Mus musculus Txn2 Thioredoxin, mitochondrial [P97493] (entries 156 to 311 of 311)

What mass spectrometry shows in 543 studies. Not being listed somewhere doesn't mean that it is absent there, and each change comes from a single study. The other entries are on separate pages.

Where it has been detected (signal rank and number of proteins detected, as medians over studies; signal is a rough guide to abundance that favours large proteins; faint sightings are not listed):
Th2 cells: rank 3000 of 7200 (1 study)
activated B cells: rank 3100 of 7800 (2 studies, 2400 to 3900)
blastocyst: rank 2500 of 5100 (2 studies, 940 to 4100)
pancreas: rank 3100 of 7400 (2 studies)
hippocampal CA pyramidal cell layer: rank 2200 of 3800 (1 study)
Neuro-2a cells: rank 2600 of 5200 (4 studies, 1100 to 3700)
embryonic stem cells: rank 2500 of 4900 (19 studies, middle half 1800 to 3000)
embryonic fibroblasts: rank 2900 of 6400 (19 studies, middle half 1600 to 3400)
neural retina: rank 2900 of 6200 (2 studies, 2600 to 3200)
jejunum: rank 3200 of 7600 (2 studies, 2500 to 4000)
prefrontal cortex: rank 2700 of 5500 (2 studies, 2400 to 3100)
bEnd.3 cells: rank 2700 of 5300 (2 studies, 2200 to 3200)
proximal colon: rank 2900 of 5900 (1 study)
spinal cord: rank 2200 of 3500 (3 studies, 1300 to 3200)
dentate gyrus granule cell layer: rank 2300 of 3700 (1 study)
distal colon: rank 3000 of 6000 (1 study)
ileum: rank 3000 of 6100 (1 study)
AML12 cells: rank 2500 of 4100 (3 studies, 1700 to 3300)
forebrain: rank 3400 of 7600 (1 study)
preCFU-E bone marrow progenitors: rank 2600 of 4400 (1 study)
primary myoblasts: rank 2800 of 5000 (2 studies, 1500 to 4100)
gastric epithelial cells: rank 2600 of 4400 (1 study)
round spermatids: rank 3300 of 7000 (1 study)
bone marrow: rank 3100 of 6200 (3 studies, 1800 to 3600)
Hoxb8 progenitor cells: rank 2800 of 4800 (1 study)
cytotoxic T cells: rank 3100 of 6000 (5 studies, 2400 to 4700)
LLC cells: rank 3000 of 5500 (1 study)
marginal zone B cells: rank 2800 of 4900 (1 study)
splenic marginal zone B cells: rank 2800 of 4900 (1 study)
midbrain: rank 2900 of 5100 (1 study)
LM3 cells: rank 3200 of 5800 (1 study)
testis: rank 3900 of 8400 (3 studies, 2700 to 4100)
C2C12 cells: rank 3700 of 7200 (1 study)
T-cell blasts: rank 2800 of 4100 (1 study)
spermatocytes: rank 3700 of 7000 (1 study)
muscle stem cells: rank 3400 of 5900 (2 studies, 3000 to 3700)
preMegE bone marrow progenitors: rank 2900 of 4200 (1 study)
E0771 cells: rank 3500 of 6000 (1 study)
neocortex: rank 3200 of 5100 (1 study)
primary neurons: rank 4500 of 9200 (1 study)
bone marrow inflammatory monocytes: rank 3900 of 6700 (1 study)
hepatoma cells: rank 4500 of 8600 (1 study)
B16 cells: rank 3700 of 5600 (1 study)
visceral adipose tissue: rank 4600 of 8700 (1 study)
CGR8 cells: rank 3900 of 6000 (1 study)
mast cells: rank 4000 of 6600 (1 study)
subcutaneous adipose tissue: rank 4700 of 8700 (1 study)
BMA3.1A7 cells: rank 3800 of 5500 (1 study)
ML-1 cells: rank 4300 of 7000 (1 study)
posterior presomitic mesoderm: rank 4500 of 7800 (1 study)
glomeruli: rank 5100 of 9700 (1 study)
head: rank 4000 of 5800 (1 study)
cardiac outflow tract: rank 4200 of 6200 (1 study)
B cells: rank 4700 of 7500 (1 study)
somites: rank 4700 of 7500 (1 study)
embryo head: rank 4700 of 7400 (1 study)
anterior presomitic mesoderm: rank 4800 of 7500 (1 study)
lymph node T cells: rank 4700 of 7000 (1 study)
spinal cord macrophages: rank 5400 of 8400 (1 study)
kidney glomerulus: rank 5900 of 8800 (1 study)

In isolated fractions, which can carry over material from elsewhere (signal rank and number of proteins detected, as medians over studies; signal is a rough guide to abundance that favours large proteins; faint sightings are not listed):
brain, peptide fraction (molecular weight cut-off filtrate): rank 74 of 630 (1 study)
kidney, nuclear extract: rank 300 of 7200 (1 study)
liver, nuclear extract: rank 400 of 6500 (1 study)
heart, mitochondria: rank 280 of 1700 (1 study)
brain, mitochondria: rank 410 of 2500 (2 studies, 300 to 520)
skeletal muscle, mitochondria: rank 280 of 1000 (1 study)
kidney, mitochondria: rank 380 of 1600 (1 study)
brown adipose tissue, mitochondria: rank 320 of 1100 (3 studies, 260 to 1200)
liver, mitochondria: rank 450 of 1900 (4 studies, 400 to 510)
striatum, synaptosomes: rank 960 of 7800 (1 study)
brain microvessels, microvascular fragments: rank 1100 of 9100 (1 study)
primary hepatocytes, culture medium: rank 690 of 2900 (1 study)
primary hepatocytes, insoluble fraction: rank 620 of 2200 (1 study)
lung, nuclear extract: rank 1200 of 7400 (1 study)
bone marrow, membranes: rank 1400 of 8500 (1 study)
liver, cytoplasm: rank 1200 of 6600 (1 study)
cortical neuron soma, soma: rank 1100 of 5800 (1 study)
liver, extracellular matrix: rank 830 of 2800 (1 study)
gonadal white adipocytes, culture medium: rank 1600 of 6900 (1 study)
small intestinal epithelial cells, membranes: rank 1600 of 6400 (1 study)

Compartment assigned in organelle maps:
mitochondrion: cortical neurons, E14TG2a cells

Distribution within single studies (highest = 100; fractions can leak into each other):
right ventricle 100, left atrium 58, left ventricle 51, right atrium 47
kidney 100, lung 24, spleen 19, thymus 17
late 1-cell embryo 100, late 2-cell embryo 75, 4-cell embryo 67, MII oocytes 64, down to blastocyst 36
skeletal muscle 100, muscle-tendon junction 73, tendon 21
BV-2 cells 100, microglia 9
liver 100, kidney 94, brain 46
heart 100, liver 61, kidney 55, skeletal muscle 37, down to lung 4
dorsal spinal cord 100, dorsal root ganglion 41, paw skin 32
fractions of 4T1 cells: motile vesicles 100, blebbisomes 25, 2800 g pellet 4, large extracellular vesicles 1

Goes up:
LPS + IL-4 stimulation vs naive [primary B cells from mouse lymph nodes, activated in culture]: 5.8-fold (n=3)
activated vs naive [primary B cells from mouse lymph nodes]: 2.2-fold (n=3)
anti-CD40 (40 h) vs naive [B cells purified from lymph nodes of adult C57BL/6 mice]: 1.8-fold (n=3)
anti-IgM (40 h) vs naive [B cells purified from lymph nodes of adult C57BL/6 mice]: 3.7-fold (n=3)
anti-IgM + anti-CD40 (40 h) vs naive [B cells purified from lymph nodes of adult C57BL/6 mice]: 3.7-fold (n=3)
anti-IgM + anti-CD40 + IL-4 (40 h) vs naive [B cells purified from lymph nodes of adult C57BL/6 mice]: 2.8-fold (n=3)
anti-IgM + IL-4 (40 h) vs naive [B cells purified from lymph nodes of adult C57BL/6 mice]: 2.3-fold (n=3)
leukemia with heterozygous mutant IL7R vs control pro/pre-B cells [sorted CD45-intermediate B220-intermediate IgM-negative pro- and pre-B cell precursors from bone marrow of mice]: 1.6-fold (n=3)
12 weeks high-fat diet vs chow diet, in wild type [brown adipose tissue of mice]: 1.4-fold (n=4)
insulin (10 nM, 6 h) vs untreated [conditioned serum-free medium of differentiated C2C12 myotubes]: 2.9-fold (n=5)
CD3/CD28 activation for 24 h vs non-stimulated, empty vector [primary CD4+ T cells from mice transduced with an empty vector]: 1.6-fold (n=4)
CD3/CD28 activation for 48 h vs non-stimulated, empty vector [primary CD4+ T cells from mice transduced with an empty vector]: 1.8-fold (n=4)
Ant2 knockout vs wild type [CD8 T cells from spleen of mice]: 1.6-fold (n=5)
day 3 vs day 0 of reprogramming, wild-type [mouse embryonic fibroblasts and early iPSC colonies during reprogramming with Yamanaka factors]: 1.7-fold (n=3)
day 3 vs day 0 of reprogramming, CYLD-deficient [mouse embryonic fibroblasts and early iPSC colonies during reprogramming with Yamanaka factors]: 1.5-fold (n=3)
Elp3 knockout vs control, both with 50 nM rapamycin [mouse EPP2 pancreatic cancer cells with doxycycline-induced Cas9]: 1.7-fold (n=5)
voluntary wheel running vs sedentary, male mice at ZT4 [gastrocnemius muscle of young mice]: 1.6-fold (n=3)
120 h vs 0 h [mouse embryonic stem cell-derived gastruloids]: 1.8-fold (n=3)
Ssbp1 knockout vs control [ultrapure mitochondria isolated from hearts of 17-week-old mice]: 1.6-fold (n=5)
high-fat diet-induced obesity vs chow-fed control [inguinal white adipose tissue of adult male C57BL/6J mice]: 2.3-fold (n=5)
wild-type Citrobacter rodentium infection vs uninfected [intestinal epithelial cells isolated from the colon of mice]: 1.3-fold (n=2)
Mycobacterium tuberculosis infection (MOI 5, 24 h) vs uninfected [J774.2 mouse macrophage cells]: 2.2-fold (n=3)
Foxn1 overexpression vs GFP control, both in hypoxia [cultured mouse keratinocytes co-cultured with dermal fibroblasts]: 1.7-fold
4 weeks vs 1 week of age [kidney of C57BL/6J mice]: 2.3-fold (n=10)
late 1-cell embryo vs MII oocyte [mouse oocytes and preimplantation embryos]: 1.6-fold (n=3)
IMT vs vehicle, both on a high-fat diet [liver tissue of adult male C57BL/6N mice on a high-fat diet]: 1.7-fold (n=3)
long-acting glucagon analogue vs vehicle, chow diet [liver of mice]: 1.8-fold (n=4)
HCC recurrence vs no recurrence [distant normal liver tissue of mice with hepatocellular carcinoma]: 3.9-fold (n=7)
24 h activation with anti-CD3/CD28 vs resting, young mice [naive CD4+ T cells purified from spleens of mice]: 1.8-fold (n=3)
zygotene vs leptotene spermatocytes [sorted male germ cells from mouse testis]: 1.6-fold (n=3)
cold (5 °C) vs thermoneutral (30 °C), 3 weeks [subcutaneous white adipose tissue of male C57BL/6J mice]: 2.8-fold (n=5)
smooth muscle-specific LRP1 knockout vs wild type [superior mesenteric artery of 14-week-old mice]: quantified only in LRP1 knockout (n=4)
IL-1β and IL-23 (psoriatic) vs IL-7 alone (homeostatic) [in vitro-expanded IL-17-producing γδ T cells from mouse lymph nodes]: 1.6-fold (n=12)

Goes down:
Compound 27 Elovl1 inhibitor (7 days) vs vehicle [membrane fraction of bone marrow cells from INR leukemic mice co-cultured with bone marrow endothelial cells]: 2.1-fold (n=3)
FOXK1 overexpression vs empty vector, both activated with CD3/CD28 for 48 h [primary CD4+ T cells from mice transduced with a Foxk1 vector vs primary CD4+ T cells from mice transduced with an empty vector]: 1.8-fold (n=4)
ZNG1 mutant vs wild type, both with Beng50 [cultured mouse cells with mutant ZNG1 vs cultured mouse cells with wild-type ZNG1]: 2.3-fold (n=4)
Usp30 knockout vs wild type, IL-2 maintained [in vitro activated cytotoxic T lymphocytes from mouse, maintained in IL-2]: 2.3-fold (n=4)
Usp30 knockout vs wild type, both restimulated with anti-CD3 for 4.5 h [in vitro activated cytotoxic T lymphocytes from mouse, maintained in IL-2]: 2.7-fold (n=4)
Usp30 knockout vs wild type, both restimulated with anti-CD3 for 4.5 h plus cycloheximide [in vitro activated cytotoxic T lymphocytes from mouse, maintained in IL-2]: 3-fold (n=4)
cycloheximide vs none, during 4.5 h anti-CD3 restimulation, Usp30 knockout [in vitro activated cytotoxic T lymphocytes from mouse, maintained in IL-2]: 2.1-fold (n=4)
doxycycline (4.5 h) vs untreated, both restimulated with anti-CD3 [mouse cytotoxic T lymphocytes (CD8+ effector T cells) expanded in culture]: 1.5-fold (n=4)
Bud23 knockout (Mck-Cre) vs Cre-negative littermate control [hearts of 26-day-old Bud23 fl/fl mice]: 2.1-fold (n=3)
Oma1 knockout vs wild-type Oma1, both with cardiac Cox10 knockout [heart of young mice]: 2.2-fold (n=5)
day 4 neutrophils vs day 0 progenitors, control cells [neutrophils differentiated from mouse Hoxb8 cells for 4 days vs mouse Hoxb8 cell-derived progenitors, before differentiation]: 1.9-fold (n=3)
transfected Kdo2-lipid A (1 ng/mL, 24 h) vs untreated [immortalized bone-marrow-derived macrophages from mice]: 1.9-fold (n=3)
Pam3CSK4 priming then transfected Kdo2-lipid A vs untreated [immortalized bone-marrow-derived macrophages from mice]: 2.6-fold (n=3)
unilateral ureteral obstruction vs sham operation [kidney of adult mice]: 3.4-fold (n=5)
hepatocyte-specific Atg7 knockout vs control [cytoplasmic fraction of livers from 3-month-old C57BL/6 mice]: 1.5-fold
valinomycin vs vehicle [mouse NIH-3T3 fibroblasts]: quantified only in DMSO control (n=3)
day 3 vs day 1 after plating, wild-type Erk1 [NIH3T3 mouse fibroblast stable clones expressing human Erk1]: 1.6-fold (n=3)
cerulein-induced acute pancreatitis vs sham [pancreas of mice]: 1.6-fold (n=6)
round spermatids vs late diplotene spermatocytes [sorted male germ cells from mouse testis]: 1.6-fold (n=3)

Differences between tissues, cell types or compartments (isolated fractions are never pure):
MoVes vs small EVs [extracellular vesicles from mouse 4T1 breast cancer cells]: quantified only in MoVes (n=3)
MoVes vs large EVs [extracellular vesicles from mouse 4T1 breast cancer cells]: 130-fold higher (n=3)
dorsal spinal cord vs dorsal root ganglia [Mus musculus]: 2.5-fold higher (n=6)
kidney vs brain [Mus musculus]: 2-fold higher (n=2)
kidney vs liver, ZT7 [Mus musculus nuclear extract]: 2-fold higher (n=3)
liver vs brain [Mus musculus]: 2.1-fold higher (n=2)
lung vs kidney [Mus musculus]: 4.3-fold lower (n=3)
lung vs liver, ZT7 [Mus musculus nuclear extract]: 1.8-fold lower (n=3)
lung vs liver, ZT10 [Mus musculus nuclear extract]: 5.1-fold lower (n=3)
pDC vs cDC2 [Mus musculus]: 3.4-fold higher (n=4)
outer nuclear layer vs photoreceptor segments, in control mice [Mus musculus]: 4.3-fold lower (n=6)
right atrium vs right ventricle [heart tissue of mice]: 2-fold lower (n=3)
tendon vs central muscle [soleus muscle of mice, dissected into parts]: 4.8-fold lower (n=4)
tendon vs muscle-tendon junction [soleus muscle of mice, dissected into parts]: 3.5-fold lower (n=4)